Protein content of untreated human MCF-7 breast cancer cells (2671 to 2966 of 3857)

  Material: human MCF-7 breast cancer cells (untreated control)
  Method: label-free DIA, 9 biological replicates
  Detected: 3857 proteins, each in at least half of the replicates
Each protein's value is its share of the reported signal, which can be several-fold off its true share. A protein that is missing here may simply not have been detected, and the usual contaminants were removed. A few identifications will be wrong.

  YLPM1 | 31 ppm
  RTKN | 31 ppm
  TRNT1 | 31 ppm
  MRPL27 | 31 ppm
  DDX56 | 31 ppm
  NUP43 | 31 ppm
  NUP107 | 31 ppm
  APIP | 31 ppm
  UQCC1 | 31 ppm
  RRAS | 31 ppm
  NOSIP | 31 ppm
  PRKCI | 31 ppm
  CD44 | 31 ppm
  TMT1B | 31 ppm
  C9orf78 | 31 ppm
  SRXN1 | 31 ppm
  RBM42 | 31 ppm
  GNL3 | 31 ppm
  LAMB3 | 31 ppm
  DKK1 | 31 ppm
  CCN1 | 31 ppm
  CTNNBL1 | 31 ppm
  CPSF3 | 31 ppm
  CANT1 | 31 ppm
  FKBP15 | 31 ppm
  RBM26 | 31 ppm
  NDUFA7 | 31 ppm
  C15orf40 | 31 ppm
  PCID2 | 31 ppm
  HARS2 | 31 ppm
  TJP2 | 31 ppm
  PAK4 | 31 ppm
  TMED8 | 31 ppm
  WDR82 | 31 ppm
  CHMP6 | 31 ppm
  ATP6V0A1 | 31 ppm
  MAPK14 | 31 ppm
  UGT2B15 | 31 ppm
  RRAS2 | 31 ppm
  DIDO1 | 31 ppm
  FMR1 | 30 ppm
  AGFG1 | 30 ppm
  ST8SIA4 | 30 ppm
  PELP1 | 30 ppm
  MRPS9 | 30 ppm
  USP11 | 30 ppm
  BTD | 30 ppm
  SH3GLB1 | 30 ppm
  RNMT | 30 ppm
  TMED1 | 30 ppm
  DUSP23 | 30 ppm
  HS1BP3 | 30 ppm
  UBE2H | 30 ppm
  CGGBP1 | 30 ppm
  TBC1D24 | 30 ppm
  HMGA1 | 30 ppm
  LCLAT1 | 30 ppm
  CARMIL1 | 30 ppm
  RBM22 | 30 ppm
  DNAJC3 | 30 ppm
  MRRF | 30 ppm
  ASPSCR1 | 30 ppm
  CSNK1D/CSNK1E | 30 ppm
  CYBC1 | 30 ppm
  GYS1 | 30 ppm
  METTL13 | 30 ppm
  SYNE2 | 30 ppm
  FLOT1 | 30 ppm
  YBX2 | 30 ppm
  ZNF598 | 30 ppm
  SMARCA4 | 30 ppm
  CERT1 | 30 ppm
  CHERP | 30 ppm
  TXNRD2 | 30 ppm
  ATG7 | 30 ppm
  EHD2 | 29 ppm
  GNL2 | 29 ppm
  LSM14B | 29 ppm
  MT-ATP6 | 29 ppm
  TOR1AIP2 | 29 ppm
  PIGT | 29 ppm
  NCAPG | 29 ppm
  CD46 | 29 ppm
  SUPT6H | 29 ppm
  RNF40 | 29 ppm
  MAN1A1 | 29 ppm
  TOM1L2 | 29 ppm
  MMGT1 | 29 ppm
  TOR1A | 29 ppm
  PDCD11 | 29 ppm
  EPM2AIP1 | 29 ppm
  DNAAF5 | 29 ppm
  NXF1 | 29 ppm
  RCL1 | 29 ppm
  NOB1 | 29 ppm
  CUX1 | 29 ppm
  HLA-C | 29 ppm
  C1orf122 | 29 ppm
  YTHDF3 | 29 ppm
  NAB2 | 29 ppm
  DENND10P1/DENND10 | 29 ppm
  HIP1 | 29 ppm
  THOC2 | 29 ppm
  CAV1 | 29 ppm
  LHPP | 29 ppm
  TRADD | 29 ppm
  EIF4E2 | 29 ppm
  TRAPPC4 | 29 ppm
  MORF4L2 | 29 ppm
  PSMB9 | 29 ppm
  RPRD1A | 29 ppm
  VAV2 | 29 ppm
  ALDH1B1 | 29 ppm
  GGA1 | 29 ppm
  KIF2C | 29 ppm
  MOCS3 | 29 ppm
  FREM2 | 29 ppm
  ZRANB2 | 29 ppm
  GSK3A | 29 ppm
  POLR1E | 28 ppm
  MYEF2 | 28 ppm
  PTGES | 28 ppm
  MRPL16 | 28 ppm
  EXOC7 | 28 ppm
  NCOA5 | 28 ppm
  TP53I3 | 28 ppm
  DFFA | 28 ppm
  IK | 28 ppm
  PIN1 | 28 ppm
  BAZ1A | 28 ppm
  LACTB | 28 ppm
  OTULIN | 28 ppm
  EPN1 | 28 ppm
  SLX9 | 28 ppm
  ARMC6 | 28 ppm
  CROT | 28 ppm
  MAP1LC3B2/MAP1LC3B | 28 ppm
  EIF1AD | 28 ppm
  BSPRY | 28 ppm
  TPP2 | 28 ppm
  RRAGB/RRAGA | 28 ppm
  NKRF | 28 ppm
  NPTN | 28 ppm
  GSTT1 | 28 ppm
  ELL | 28 ppm
  CCDC22 | 28 ppm
  NUP50 | 28 ppm
  ELMOD2 | 28 ppm
  DNAJC10 | 28 ppm
  KRR1 | 28 ppm
  POLR2A | 28 ppm
  ABHD12 | 28 ppm
  NHSL3 | 28 ppm
  SDHAF2 | 27 ppm
  GEMIN4 | 27 ppm
  RDH13 | 27 ppm
  OSGEP | 27 ppm
  PRMT3 | 27 ppm
  ZPR1 | 27 ppm
  TSC22D2 | 27 ppm
  SRSF10 | 27 ppm
  GTF3C4 | 27 ppm
  CDC34 | 27 ppm
  CWF19L1 | 27 ppm
  EXOC5 | 27 ppm
  TIMM29 | 27 ppm
  STAM | 27 ppm
  SAMHD1 | 27 ppm
  PRKAB1 | 27 ppm
  MCU | 27 ppm
  PPWD1 | 27 ppm
  SIGMAR1 | 27 ppm
  RPS6KA3 | 27 ppm
  COG4 | 27 ppm
  GALNT6 | 27 ppm
  MYO5C | 27 ppm
  ZC3H18 | 27 ppm
  HEXIM1 | 27 ppm
  NRP1 | 27 ppm
  ARHGAP35 | 27 ppm
  ANKFY1 | 27 ppm
  CDK5RAP3 | 27 ppm
  SHPK | 27 ppm
  MSRB2 | 27 ppm
  BCKDHA | 27 ppm
  CHCHD4 | 27 ppm
  RAF1 | 27 ppm
  ABCB6 | 27 ppm
  SPC25 | 27 ppm
  ARFIP2 | 27 ppm
  NFKB1 | 27 ppm
  RWDD4 | 27 ppm
  PALS1 | 27 ppm
  MLF2 | 27 ppm
  ACSF3 | 27 ppm
  USP47 | 27 ppm
  RPRD2 | 26 ppm
  VPS4B | 26 ppm
  HECTD1 | 26 ppm
  ARHGAP17 | 26 ppm
  GTF3C1 | 26 ppm
  XRCC4 | 26 ppm
  SYMPK | 26 ppm
  PIP4K2A | 26 ppm
  IWS1 | 26 ppm
  MRPL48 | 26 ppm
  RRP15 | 26 ppm
  METTL5 | 26 ppm
  IGF2R | 26 ppm
  ANKRD17 | 26 ppm
  GPR107 | 26 ppm
  NIBAN1 | 26 ppm
  BUD23 | 26 ppm
  ACYP1 | 26 ppm
  NUP133 | 26 ppm
  LIMA1 | 26 ppm
  NCAPH | 26 ppm
  RIC8A | 26 ppm
  VMA22 | 26 ppm
  RBM28 | 26 ppm
  MRM3 | 26 ppm
  CASP8 | 26 ppm
  WDR33 | 26 ppm
  TPMT | 26 ppm
  WASHC2A | 26 ppm
  PTPRF | 26 ppm
  CRYBG1 | 26 ppm
  RB1 | 26 ppm
  KIF4A | 26 ppm
  MRPS25 | 26 ppm
  FSCN1 | 26 ppm
  DBR1 | 26 ppm
  SLC4A1AP | 26 ppm
  ATP6V1D | 26 ppm
  ADAM9 | 26 ppm
  CLIP1 | 26 ppm
  RIOX1 | 26 ppm
  ZFPL1 | 26 ppm
  EXOC3 | 26 ppm
  ATP13A1 | 26 ppm
  UBLCP1 | 26 ppm
  PNMA1 | 26 ppm
  MBD3 | 26 ppm
  CPOX | 26 ppm
  SRSF4 | 25 ppm
  CT83 | 25 ppm
  RAB12 | 25 ppm
  EXD2 | 25 ppm
  CNOT2 | 25 ppm
  TSEN15 | 25 ppm
  TBC1D9B | 25 ppm
  TRAPPC5 | 25 ppm
  TTC9C | 25 ppm
  SMAP2 | 25 ppm
  RNASEH2A | 25 ppm
  CRTAP | 25 ppm
  CGN | 25 ppm
  MRPS12 | 25 ppm
  ENAH | 25 ppm
  PRUNE1 | 25 ppm
  GGA2 | 25 ppm
  BRCC3 | 25 ppm
  PIK3R1 | 25 ppm
  NUDT2 | 25 ppm
  DIMT1 | 25 ppm
  GLA | 25 ppm
  IREB2 | 25 ppm
  PDZK1 | 25 ppm
  RNF113A | 25 ppm
  CCDC50 | 25 ppm
  MLPH | 25 ppm
  PRKRIP1 | 25 ppm
  PSEN1 | 25 ppm
  LRRC20 | 25 ppm
  SPRYD7 | 25 ppm
  CT45A2 | 25 ppm
  GRHL2 | 25 ppm
  ELP2 | 25 ppm
  CWC15 | 25 ppm
  FRK | 25 ppm
  TMEM41B | 25 ppm
  COG5 | 25 ppm
  EXOSC10 | 24 ppm
  UBR5 | 24 ppm
  LEO1 | 24 ppm
  VPS52 | 24 ppm
  LARP7 | 24 ppm
  SMARCD2 | 24 ppm
  EIPR1 | 24 ppm
  NR2F1/NR2F2 | 24 ppm
  STRN3 | 24 ppm
  RNF7 | 24 ppm
  POLR1A | 24 ppm
  DPP7 | 24 ppm
  SLC38A2 | 24 ppm
  CASP6 | 24 ppm